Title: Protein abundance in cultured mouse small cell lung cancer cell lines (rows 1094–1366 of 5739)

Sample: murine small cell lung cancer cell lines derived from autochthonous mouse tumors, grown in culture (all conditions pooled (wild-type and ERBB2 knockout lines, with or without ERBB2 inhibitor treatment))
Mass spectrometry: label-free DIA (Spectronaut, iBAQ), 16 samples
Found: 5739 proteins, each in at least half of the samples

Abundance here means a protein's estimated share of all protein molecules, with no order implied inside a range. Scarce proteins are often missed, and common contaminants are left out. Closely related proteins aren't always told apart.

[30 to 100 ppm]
Aacs – Acetoacetyl-CoA synthetase
Abhd12 – Lysophosphatidylserine lipase ABHD12
Acad9 – Complex I assembly factor ACAD9, mitochondrial
Actl6a – Actin-like protein 6A
Actr1a – Alpha-centractin
Adrm1 – Proteasomal ubiquitin receptor ADRM1
Aimp2 – Aminoacyl tRNA synthase complex-interacting multifunctional protein 2
Aldh9a1 – 4-trimethylaminobutyraldehyde dehydrogenase
Anln – Anillin
Anxa8 – Annexin A8
Ap2b1 – AP-2 complex subunit beta
Arhgef2 – Rho guanine nucleotide exchange factor 2
Arl6ip1 – ADP-ribosylation factor-like protein 6-interacting protein 1
Armc1 – Armadillo repeat-containing protein 1
Arpin – Arpin
Atp5mj – ATP synthase F(0) complex subunit j, mitochondrial
Atp6v1f – V-type proton ATPase subunit F
Atp6v1g1 – V-type proton ATPase subunit G 1
Atxn10 – Ataxin-10
Atxn2l – Ataxin-2-like protein
Bag2 – BAG family molecular chaperone regulator 2
Bag6 – Large proline-rich protein BAG6
Bid – BH3-interacting domain death agonist
Bop1 – Ribosome biogenesis protein BOP1
Bpnt1 – 3'(2'),5'-bisphosphate nucleotidase 1
Brk1 – Protein BRICK1
Btf3l4 – Transcription factor BTF3 homolog 4
Ca2 – Carbonic anhydrase 2
Cab39 – Calcium-binding protein 39
Capn1 – Calpain-1 catalytic subunit
Ccdc86 – Coiled-coil domain-containing protein 86
Cdc5l – Cell division cycle 5-like protein
Cenpv – Centromere protein V
Cers2 – Ceramide synthase 2
Chmp4b – Charged multivesicular body protein 4b
Ckb – Creatine kinase B-type
Clpp – ATP-dependent Clp protease proteolytic subunit, mitochondrial
Cnpy4 – Protein canopy homolog 4
Colgalt1 – Procollagen galactosyltransferase 1
Commd3 – COMM domain-containing protein 3
Comt – Catechol O-methyltransferase
Copg1 – Coatomer subunit gamma-1
Cops8 – COP9 signalosome complex subunit 8
Cotl1 – Coactosin-like protein
Cpsf6 – Cleavage and polyadenylation specificity factor subunit 6
Creld2 – Protein disulfide isomerase Creld2
Csnk1a1 – Casein kinase I isoform alpha
Cstf2 – Cleavage stimulation factor subunit 2
Cwc15 – Spliceosome-associated protein CWC15 homolog
Dbnl – Drebrin-like protein
Dcakd – Dephospho-CoA kinase domain-containing protein
Ddx18 – ATP-dependent RNA helicase DDX18
Dek – Protein DEK
Dnajb11 – DnaJ homolog subfamily B member 11
Dnajc10 – DnaJ homolog subfamily C member 10
Dnm2 – Dynamin-2
Drg1 – Developmentally-regulated GTP-binding protein 1
Drg2 – Developmentally-regulated GTP-binding protein 2
Dusp3 – Dual specificity protein phosphatase 3
Dynll2 – Dynein light chain 2, cytoplasmic
Eef1akmt1 – EEF1A lysine methyltransferase 1
Eef1e1 – Eukaryotic translation elongation factor 1 epsilon-1
Eif5b – Eukaryotic translation initiation factor 5B
Epb41l2 – Band 4.1-like protein 2
Eps8l2 – Epidermal growth factor receptor kinase substrate 8-like protein 2
Ergic1 – Endoplasmic reticulum-Golgi intermediate compartment protein 1
Erlin2 – Erlin-2
Erp44 – Endoplasmic reticulum resident protein 44
Exosc4 – Exosome complex component RRP41
Faf2 – FAS-associated factor 2
Fam107b – Protein FAM107B
Fam98b – Protein FAM98B
Fblim1 – Filamin-binding LIM protein 1
Fhl3 – Four and a half LIM domains protein 3
Fmr1 – Fragile X messenger ribonucleoprotein 1
Gcat – 2-amino-3-ketobutyrate coenzyme A ligase, mitochondrial
Gclm – Glutamate--cysteine ligase regulatory subunit
Gcn1 – Stalled ribosome sensor GCN1
Glrx – Glutaredoxin-1
Glrx5 – Glutaredoxin-related protein 5, mitochondrial
Gmds – GDP-mannose 4,6 dehydratase
Gmfb – Glia maturation factor beta
Gnb1 – Guanine nucleotide-binding protein G(I)/G(S)/G(T) subunit beta-1
Golph3 – Golgi phosphoprotein 3
Grn – Progranulin
Gtf2f2 – General transcription factor IIF subunit 2
H1-1 – Histone H1.1
H2ax – Histone H2AX
H3c2 – Histone H3.2
Hddc2 – 5'-deoxynucleotidase HDDC2
Hmgcs1 – Hydroxymethylglutaryl-CoA synthase, cytoplasmic
Hmgn1 – Non-histone chromosomal protein HMG-14
Hmox2 – Heme oxygenase 2
Hnrnpll – Heterogeneous nuclear ribonucleoprotein L-like
Hnrnpul1 – Heterogeneous nuclear ribonucleoprotein U-like protein 1
Hspa14 – Heat shock 70 kDa protein 14
Hspa1a – Heat shock 70 kDa protein 1A
Idh1 – Isocitrate dehydrogenase [NADP] cytoplasmic
Ilf3 – Interleukin enhancer-binding factor 3
Inip – SOSS complex subunit C
Ipo5 – Importin-5
Ipo7 – Importin-7
Itga2 – Integrin alpha-2
Ivd – Isovaleryl-CoA dehydrogenase, mitochondrial
Kras – GTPase KRas
Lactb2 – Endoribonuclease LACTB2
Lamtor1 – Ragulator complex protein LAMTOR1
Lbr – Delta(14)-sterol reductase LBR
Lims1 – LIM and senescent cell antigen-like-containing domain protein 1
Lman2 – Vesicular integral-membrane protein VIP36
Lrpap1 – Alpha-2-macroglobulin receptor-associated protein
Lrpprc – Leucine-rich PPR motif-containing protein, mitochondrial
Lsm3 – U6 snRNA-associated Sm-like protein LSm3
Lsm8 – U6 snRNA-associated Sm-like protein LSm8
Lyrm4 – LYR motif-containing protein 4
Map3k20 – Mitogen-activated protein kinase kinase kinase 20
Marcks – Myristoylated alanine-rich C-kinase substrate
Mat2b – Methionine adenosyltransferase 2 subunit beta
Mcu – Calcium uniporter protein, mitochondrial
Mesd – LRP chaperone MESD
Mgst3 – Glutathione S-transferase 3, mitochondrial
Micos13 – MICOS complex subunit MIC13
Mix23 – Protein MIX23
Mlkl – Mixed lineage kinase domain-like protein
Mrfap1 – MORF4 family-associated protein 1
Mrpl15 – Large ribosomal subunit protein uL15m
Mrps23 – Small ribosomal subunit protein mS23
Mrps34 – Small ribosomal subunit protein mS34
Mtatp8 – ATP synthase F(0) complex subunit 8
Mtdh – Protein LYRIC
Mthfd1l – Monofunctional C1-tetrahydrofolate synthase, mitochondrial
Mthfd2 – Bifunctional methylenetetrahydrofolate dehydrogenase/cyclohydrolase, mitochondrial
Mydgf – Myeloid-derived growth factor
Nae1 – NEDD8-activating enzyme E1 regulatory subunit
Nasp – Nuclear autoantigenic sperm protein
Ncbp2 – Nuclear cap-binding protein subunit 2
Ncln – BOS complex subunit NCLN
Ncoa5 – Nuclear receptor coactivator 5
Ndufa13 – NADH dehydrogenase [ubiquinone] 1 alpha subcomplex subunit 13
Ndufab1 – Acyl carrier protein, mitochondrial
Ndufb1 – NADH dehydrogenase [ubiquinone] 1 beta subcomplex subunit 1
Ndufs2 – NADH dehydrogenase [ubiquinone] iron-sulfur protein 2, mitochondrial
Ndufs5 – NADH dehydrogenase [ubiquinone] iron-sulfur protein 5
Nfkb2 – Nuclear factor NF-kappa-B p100 subunit
Nif3l1 – NIF3-like protein 1
Nifk – MKI67 FHA domain-interacting nucleolar phosphoprotein
Nln – Neurolysin, mitochondrial
Nmt1 – Glycylpeptide N-tetradecanoyltransferase 1
Nmt2 – Glycylpeptide N-tetradecanoyltransferase 2
Nol7 – U3 small nucleolar RNA-associated protein NOL7
Nop2 – 28S rRNA (cytosine-C(5))-methyltransferase
Nudcd2 – NudC domain-containing protein 2
Nufip2 – FMR1-interacting protein NUFIP2
Numa1 – Nuclear mitotic apparatus protein 1
Nup37 – Nucleoporin Nup37
Nup43 – Nucleoporin Nup43
Nup62 – Nuclear pore glycoprotein p62
Ociad1 – OCIA domain-containing protein 1
Ogdh – 2-oxoglutarate dehydrogenase complex component E1
Pabpn1 – Polyadenylate-binding protein 2
Paox – Peroxisomal N(1)-acetyl-spermine/spermidine oxidase
Papss1 – Bifunctional 3'-phosphoadenosine 5'-phosphosulfate synthase 1
Pbdc1 – Protein PBDC1
Pck2 – Phosphoenolpyruvate carboxykinase [GTP], mitochondrial
Pcnp – PEST proteolytic signal-containing nuclear protein
Pdcl3 – Phosducin-like protein 3
Pla2g4a – Cytosolic phospholipase A2
Plcb3 – 1-phosphatidylinositol 4,5-bisphosphate phosphodiesterase beta-3
Plin2 – Perilipin-2
Plod3 – Multifunctional procollagen lysine hydroxylase and glycosyltransferase LH3
Plpbp – Pyridoxal phosphate homeostasis protein
Pnn – Pinin
Polr2e – DNA-directed RNA polymerases I, II, and III subunit RPABC1
Polr2f – DNA-directed RNA polymerases I, II, and III subunit RPABC2
Polr2i – DNA-directed RNA polymerase II subunit RPB9
Polr2l – DNA-directed RNA polymerases I, II, and III subunit RPABC5
Ppm1g – Protein phosphatase 1G
Prkar1a – cAMP-dependent protein kinase type I-alpha regulatory subunit
Prkar2a – cAMP-dependent protein kinase type II-alpha regulatory subunit
Prkci – Protein kinase C iota type
Prkra – Interferon-inducible double-stranded RNA-dependent protein kinase activator A
Prpf38b – Pre-mRNA-splicing factor 38B
Prpf8 – Pre-mRNA-processing-splicing factor 8
Psap – Prosaposin
Ptbp2 – Polypyrimidine tract-binding protein 2
Ptbp3 – Polypyrimidine tract-binding protein 3
Ptp4a2 – Protein tyrosine phosphatase type IVA 2
Ptpa – Serine/threonine-protein phosphatase 2A activator
Ptpn11 – Tyrosine-protein phosphatase non-receptor type 11
Pum3 – Pumilio homolog 3
Pxn – Paxillin
Qdpr – Dihydropteridine reductase
Qki – KH domain-containing RNA-binding protein QKI
Raver1 – Ribonucleoprotein PTB-binding 1
Rbm39 – RNA-binding protein 39
Rdh11 – Retinol dehydrogenase 11
Rela – Transcription factor p65
Rhob – Rho-related GTP-binding protein RhoB
Rpf2 – Ribosome production factor 2 homolog
Rpl7l1 – Large ribosomal subunit protein uL30-like 1
Rprd1b – Regulation of nuclear pre-mRNA domain-containing protein 1B
Rras – Ras-related protein R-Ras
Rras2 – Ras-related protein R-Ras2
Rrm1 – Ribonucleoside-diphosphate reductase large subunit
Rrm2 – Ribonucleoside-diphosphate reductase subunit M2
Rrs1 – Ribosome biogenesis regulatory protein homolog
S100a4 – Protein S100-A4
Sdhb – Succinate dehydrogenase [ubiquinone] iron-sulfur subunit, mitochondrial
Sec11a – Signal peptidase complex catalytic subunit SEC11A
Sec23a – Protein transport protein Sec23A
Sec23b – Protein transport protein Sec23B
Sephs1 – Selenide, water dikinase 1
Sf3a3 – Splicing factor 3A subunit 3
Sfxn3 – Sideroflexin-3
Slc25a10 – Mitochondrial dicarboxylate carrier
Slc25a11 – Mitochondrial 2-oxoglutarate/malate carrier protein
Slk – STE20-like serine/threonine-protein kinase
Smarca5 – SWI/SNF-related matrix-associated actin-dependent regulator of chromatin subfamily A member 5
Smarcc1 – SWI/SNF complex subunit SMARCC1
Smc1a – Structural maintenance of chromosomes protein 1A
Smc3 – Structural maintenance of chromosomes protein 3
Snx5 – Sorting nexin-5
Snx9 – Sorting nexin-9
Spcs2 – Signal peptidase complex subunit 2
Spr – Sepiapterin reductase
Srp9 – Signal recognition particle 9 kDa protein
Ssrp1 – FACT complex subunit SSRP1
Stard10 – START domain-containing protein 10
Stx12 – Syntaxin-12
Stxbp2 – Syntaxin-binding protein 2
Suclg2 – Succinate--CoA ligase [GDP-forming] subunit beta, mitochondrial
Supt5h – Transcription elongation factor SPT5
Thop1 – Thimet oligopeptidase
Thumpd1 – THUMP domain-containing protein 1
Tm9sf2 – Transmembrane 9 superfamily member 2
Tm9sf3 – Transmembrane 9 superfamily member 3
Tmed9 – Transmembrane emp24 domain-containing protein 9
Tmem43 – Transmembrane protein 43
Tmx1 – Thioredoxin-related transmembrane protein 1
Tmx3 – Protein disulfide-isomerase TMX3
Tnks1bp1 – 182 kDa tankyrase-1-binding protein
Tnpo1 – Transportin-1
Tomm34 – Mitochondrial import receptor subunit TOM34
Tomm5 – Mitochondrial import receptor subunit TOM5 homolog
Tomm70 – Mitochondrial import receptor subunit TOM70
Top1 – DNA topoisomerase 1
Top2a – DNA topoisomerase 2-alpha
Tpp2 – Tripeptidyl-peptidase 2
Tpr – Nucleoprotein TPR
Trip10 – Cdc42-interacting protein 4
Trip6 – Thyroid receptor-interacting protein 6
Trir – Telomerase RNA component interacting RNase
Trmt61a – tRNA (adenine(58)-N(1))-methyltransferase catalytic subunit TRMT61A
Trnt1 – CCA tRNA nucleotidyltransferase 1, mitochondrial
Tspo – Translocator protein
Tuba4a – Tubulin alpha-4A chain
Txndc12 – Thioredoxin domain-containing protein 12
U2surp – U2 snRNP-associated SURP motif-containing protein
Uap1l1 – UDP-N-acetylhexosamine pyrophosphorylase-like protein 1
Uba3 – NEDD8-activating enzyme E1 catalytic subunit
Uba6 – Ubiquitin-like modifier-activating enzyme 6
Ubap2l – Ubiquitin-associated protein 2-like
Ube2v2 – Ubiquitin-conjugating enzyme E2 variant 2
Ubqln1 – Ubiquilin-1
Ubtf – Nucleolar transcription factor 1
Uqcr10 – Cytochrome b-c1 complex subunit 9
Usp5 – Ubiquitin carboxyl-terminal hydrolase 5
Vps26a – Vacuolar protein sorting-associated protein 26A
Xpo1 – Exportin-1
Ykt6 – Synaptobrevin homolog YKT6
Ythdf1 – YTH domain-containing family protein 1
Ythdf3 – YTH domain-containing family protein 3
Znf207 – BUB3-interacting and GLEBS motif-containing protein ZNF207